# ATP6V1H V-type proton ATPase subunit H, Chlorocebus sabaeus [A0A0D9RQC5]

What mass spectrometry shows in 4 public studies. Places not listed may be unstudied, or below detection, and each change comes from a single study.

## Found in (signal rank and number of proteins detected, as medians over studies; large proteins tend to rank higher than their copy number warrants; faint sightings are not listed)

  Vero E6 cells (Chlorocebus sabaeus with Severe acute respiratory syndrome coronavirus 2) [no. 990 of 4400 (3 studies, 700 to 1200)]
  COS-7 cells [no. 1500 of 7900 (1 study)]
  Vero E6 cells [no. 1700 of 5100 (2 studies, 660 to 2800)]